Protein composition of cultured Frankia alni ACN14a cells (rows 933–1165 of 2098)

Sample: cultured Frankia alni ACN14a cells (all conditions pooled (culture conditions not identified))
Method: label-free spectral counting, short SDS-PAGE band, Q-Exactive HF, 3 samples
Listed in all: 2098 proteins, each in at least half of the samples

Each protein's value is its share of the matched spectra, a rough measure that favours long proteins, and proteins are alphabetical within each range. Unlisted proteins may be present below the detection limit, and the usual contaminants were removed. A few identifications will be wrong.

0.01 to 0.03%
gene name,description
acuC,Acetoin utilization protein AcuC
adhA,alcohol dehydrogenase (NADP(+))
argK,ATPase/kinase associated with arginine transport
aroE,Shikimate 5-dehydrogenase
bioB,Biotin synthase
coaD,Phosphopantetheine adenylyltransferase
cobI,Cobalamin biosynthesis protein COBIJ
cobT,Nicotinate-nucleotide--dimethylbenzimidazole phosphoribosyltransferase
ctaD,Cytochrome c oxidase subunit 1
dapE-like,Succinyl-diaminopimelate desuccinylase
dapF,Diaminopimelate epimerase
dnaG,DNA primase
era,GTPase Era
fabG,3-ketoacyl-CoA reductase
folC,tetrahydrofolate synthase
folK,2-amino-4-hydroxy-6-hydroxymethyldihydropteridine diphosphokinase
FRAAL0026,Organic hydroperoxide resistance protein (Partial)
FRAAL0085,Transcription regulator of the Arc/MetJ class
FRAAL0126,"Heat shock protein, hsp90-family"
FRAAL0235,TetR-family transcriptional regulator
FRAAL0321,"Short-chain dehydrogenase, SDR family"
FRAAL0362,Integral membrane protein
FRAAL0373,Acetyltransferase (Partial match)
FRAAL0422,Oxidoreductase
FRAAL0453,CRISPR-associated protein
FRAAL0617,Methyltransferase
FRAAL0639,Plasmid partitioning protein
FRAAL0698,WD-repeat protein
FRAAL0735,Acyl-CoA synthetase (Long-chain-fatty-acid--CoA ligase)
FRAAL0761,Luciferase-like domain-containing protein
FRAAL0925,Membrane protein
FRAAL0952,Macro domain-containing protein
FRAAL0961,Sugar transport ATP-hydrolyzing subunit (Partial match)
FRAAL0963,Uncharacterized protein
FRAAL0998,Probable phosphoglycerate mutase (Phosphoglyceromutase) (PGAM)
FRAAL1128,Gcp-like domain-containing protein
FRAAL1148,histidine kinase
FRAAL1154,acetyl-CoA carboxytransferase
FRAAL1170,Beta-lactamase-related domain-containing protein
FRAAL1185,DNA 3'-5' helicase
FRAAL1191,non-specific serine/threonine protein kinase
FRAAL1216,Uncharacterized protein
FRAAL1218,Uncharacterized protein
FRAAL1222,carbonic anhydrase
FRAAL1228,Glucose-1-phosphate thymidylyltransferase (dTDP-glucose synthase) (dTDP-glucose pyrophosphorylase) (Sugar-nucleotidylation enzyme)
FRAAL1252,Glycosyl transferase
FRAAL1257,"DNA polymerase III, beta chain"
FRAAL1260,2-phospho-L-lactate transferase
FRAAL1366,VOC domain-containing protein
FRAAL1386,SnoaL-like domain-containing protein
FRAAL1391,Methyltransferase
FRAAL1430,Squalene/phytoene dehydrogenase
FRAAL1483,ABC transporter ATP-binding protein
FRAAL1493,Nicotinate phosphoribosyltransferase
FRAAL1502,dITP/XTP pyrophosphatase
FRAAL1509,Dehydrogenase
FRAAL1510,ABM domain-containing protein
FRAAL1536,Uncharacterized protein
FRAAL1555,Aminopyrimidine aminohydrolase
FRAAL1558,ABC transporter ATP-binding protein
FRAAL1579,DUF2993 domain-containing protein
FRAAL1590,Conserved protein glyoxalase and dihydroxybiphenyl dioxygenase domain
FRAAL1615,Transcription factor zinc-finger domain-containing protein
FRAAL1618,Uncharacterized protein
FRAAL1749,Aldehyde dehydrogenase
FRAAL1849,Mechanosensitive ion channel protein
FRAAL1854,DUF5130 domain-containing protein
FRAAL1908,Methyltransferase type 12
FRAAL1979,D-isomer specific 2-hydroxyacid dehydrogenase
FRAAL2009,PhoH-like protein
FRAAL2024,Deoxyguanosinetriphosphate triphosphohydrolase
FRAAL2158,DUF58 domain-containing protein
FRAAL2171,Acetyltransferase
FRAAL2201,Purine nucleoside phosphorylase
FRAAL2215,Endopeptidase
FRAAL2219,GTP cyclohydrolase 1 type 2 homolog
FRAAL2254,Transferase (Partial match)
FRAAL2263,NLP/P60 family protein (Putative secreted protein) (Partial match)
FRAAL2279,FtsK domain-containing protein
FRAAL2285,Phosphohistidine phosphatase
FRAAL2313,Metallo-phosphos-hydrolase
FRAAL2323,Uncharacterized protein
FRAAL2348,DUF3616 domain-containing protein
FRAAL2358,AMP-dependent synthetase/ligase domain-containing protein
FRAAL2367,Glutamate synthase(Ferredoxin)
FRAAL2426,Aldose-1-epimerase
FRAAL2445,Formate dehydrogenase (C-terminal)
FRAAL2469,Uncharacterized protein
FRAAL2473,ABM domain-containing protein
FRAAL2477,Oxidoreductase
FRAAL2647,non-specific serine/threonine protein kinase
FRAAL2853,Exodeoxyribonuclease V
FRAAL2864,"Transport protein of outer membrane lipoproteins (ABC superfamily, atp_bind) (Partial match)"
FRAAL2890,Uncharacterized protein
FRAAL3052,Short chain dehydrogenase
FRAAL3079,ABC transport system glutamine-binding protein
FRAAL3092,"Beta-ketoadipyl CoA thiolase with thiolase-like domain, phenylacetic acid metabolism"
FRAAL3254,THAP4-like heme-binding domain-containing protein
FRAAL3261,Membrane transport protein (Cation efflux)
FRAAL3305,Alkanesulfonate monooxygenase (FMNH2-dependent aliphatic sulfonate monooxygenase 1)
FRAAL3365,Branched-chain amino acid transport system substrate-binding protein
FRAAL3401,"Dioxygenase component, beta subunit"
FRAAL3417,Transcriptional regulator
FRAAL3492,DUF35 domain-containing protein
FRAAL3502,cholesterol 7-desaturase
FRAAL3554,Leu/Ile/Val-binding protein (LIV-BP)
FRAAL3562,HTH-type transcriptional regulator
FRAAL3695,Secreted protein (Partial)
FRAAL3697,Methyltransferase
FRAAL3713,HD domain-containing protein
FRAAL3751,Pyridoxamine 5'-phosphate oxidase N-terminal domain-containing protein
FRAAL3758,"Alcohol dehydrogenase, zinc-dependent"
FRAAL3760,5'-3' exonuclease
FRAAL3782,ATP-dependent helicase
FRAAL3819,NAD(P)-binding domain-containing protein
FRAAL3912,DNA hydrolase
FRAAL4041,Rieske Fe-S membrane protein
FRAAL4044,"Membrane protease subunit, stomatin/prohibitin homolog"
FRAAL4065,Aminoglycoside phosphotransferase
FRAAL4217,Methyltransferase type 11 domain-containing protein
FRAAL4220,ABC transporter ATP-binding protein
FRAAL4239,Uncharacterized protein
FRAAL4285,UBP-type domain-containing protein
FRAAL4431,Clp-family ATP-binding protease
FRAAL4478,Aldo/keto reductase
FRAAL4532,Two component response regulator
FRAAL4543,Integral membrane transport protein cation efflux family
FRAAL4565,Lipoprotein
FRAAL4597,DNA binding protein
FRAAL4748,Two-component sensor
FRAAL4814,Golgi phosphoprotein 3 (GPP34)
FRAAL4828,Uncharacterized stress protein
FRAAL4892,Methyltransferase
FRAAL4900,N-acetyltransferase domain-containing protein
FRAAL4918,Fatty acid synthase (Acyl-CoA synthase)
FRAAL4943,non-specific serine/threonine protein kinase
FRAAL5090,Uncharacterized protein
FRAAL5101,RNA-binding protein
FRAAL5127,Core domain-containing protein
FRAAL5224,SAM-dependent MTase RsmB/NOP-type domain-containing protein
FRAAL5272,Long-chain-fatty-acid-CoA ligase
FRAAL5329,Aminoglycoside phosphotransferase domain-containing protein
FRAAL5336,Intracellular proteinase with glutamine amidotransferase-like domain (Partial match)
FRAAL5358,DJ-1/PfpI domain-containing protein
FRAAL5462,TetR-family transcriptional regulator
FRAAL5483,Enoyl-CoA hydratase
FRAAL5492,Thioredoxin domain-containing protein
FRAAL5516,AAA family Cell division control ATPase (Partial match)
FRAAL5520,NmrA-like domain-containing protein
FRAAL5637,Amidohydrolase-related domain-containing protein
FRAAL5730,Ferritin/DPS domain-containing protein
FRAAL5767,RRF2 family protein
FRAAL5786,Protein often found in Actinomycetes clustered with signal peptidase and/or RNaseHII
FRAAL5836,"2-hydroxyhepta-2,4-diene-1,7-dioate isomerase"
FRAAL5837,Uncharacterized protein
FRAAL5864,MarR-family transcriptional regulator
FRAAL5888,Uncharacterized protein
FRAAL5890,ATP/GTP-binding protein
FRAAL5914,Cellulose-binding protein
FRAAL5927,Corrinoid adenosyltransferase
FRAAL5977,DNA helicase
FRAAL6008,UDP-glucose 4-epimerase (UDP-galactose 4-epimerase)
FRAAL6017,Histidinol-phosphatase
FRAAL6034,"ABC transporter, ATP-binding protein"
FRAAL6056,ATP-binding protein (Partial)
FRAAL6082,"Succinate-semialdehyde dehydrogenase I, NADP-dependent"
FRAAL6195,Lipoprotein
FRAAL6196,Mycothiol-dependent maleylpyruvate isomerase metal-binding domain-containing protein
FRAAL6287,Leucine-binding protein domain-containing protein
FRAAL6295,O-Glycosyl hydrolases
FRAAL6310,Nudix hydrolase domain-containing protein
FRAAL6416,Histidine kinase/HSP90-like ATPase domain-containing protein
FRAAL6435,LmbE-like protein
FRAAL6463,Mycothiol-dependent maleylpyruvate isomerase metal-binding domain-containing protein
FRAAL6473,Uncharacterized protein
FRAAL6477,Secreted protein
FRAAL6501,Superoxide dismutase
FRAAL6525,CarD-like transcriptional regulator
FRAAL6545,GatB/YqeY domain-containing protein
FRAAL6549,Anion-transporting ATPase
FRAAL6552,Translation initiation inhibitor putative signal peptide
FRAAL6563,Integral membrane protein
FRAAL6637,NERD domain-containing protein
FRAAL6699,Haloacid dehalogenase
FRAAL6720,DUF5926 domain-containing protein
FRAAL6753,Penicillin-binding protein PbpA
FRAAL6784,N-acetylmuramoyl-L-alanine amidase domain-containing protein
FRAAL6795,Oxidoreductase
gadB,Glutamate decarboxylase
glbN,Group 1 truncated hemoglobin
glgE,"Alpha-1,4-glucan:maltose-1-phosphate maltosyltransferase"
glgP,glycogen phosphorylase
glmM,Phosphoglucosamine mutase
glpK,Glycerol kinase
greA,Transcription elongation factor GreA
hisF,Imidazole glycerol phosphate synthase subunit HisF
hisH,Imidazole glycerol phosphate synthase subunit HisH
hmpA,nitric oxide dioxygenase
htpX,Protease HtpX homolog
ispD,2-C-methyl-D-erythritol 4-phosphate cytidylyltransferase
lat,L-lysine-epsilon aminotransferase
mcm,Fused isobutyryl-CoA mutase
moaB,Molybdenum cofactor biosynthesis protein
mqnD,"1,4-dihydroxy-6-naphtoate synthase"
mraZ,Transcriptional regulator MraZ
mscL,Large-conductance mechanosensitive channel
murC,UDP-N-acetylmuramate--L-alanine ligase
murD,UDP-N-acetylmuramoylalanine--D-glutamate ligase
ndh,NADH:ubiquinone reductase (non-electrogenic)
nnrD,Bifunctional NAD(P)H-hydrate repair enzyme
nuoJ,NADH-quinone oxidoreductase subunit J
pdxT,Pyridoxal 5'-phosphate synthase subunit PdxT
prfA,Peptide chain release factor 1
proA,Gamma-glutamyl phosphate reductase
pup,Prokaryotic ubiquitin-like protein Pup
purM,Phosphoribosylformylglycinamidine cyclo-ligase
recN,DNA repair protein RecN
relA2,GTP pyrophosphokinase ( ATP:GTP 3'-pyrophosphotransferase ppGpp synthetase I (P)ppGpp synthetase)
ribD,5-amino-6-(5-phosphoribosylamino)uracil reductase (Riboflavin biosynthesis protein ribD)
rimP,Ribosome maturation factor RimP
rluB,Pseudouridine synthase
rnc,Ribonuclease 3
rplU,50S ribosomal protein L21
scoA,Succinyl-CoA:3-ketoacid-coenzyme A transferase subunit A (Succinyl CoA:3-oxoacid CoA-transferase) (OXCT A)
sthA,NAD(P)(+) transhydrogenase (Si-specific)
sufB,Transport protein associated with Fe-S cluster assembly
suhB,Inositol-1-monophosphatase
thiE,Thiamine-phosphate synthase
treS,maltose alpha-D-glucosyltransferase
trpA,Tryptophan synthase alpha chain
trpD,Anthranilate phosphoribosyltransferase
uvrA,UvrABC system protein A
vdh,Valine dehydrogenase (ValDH)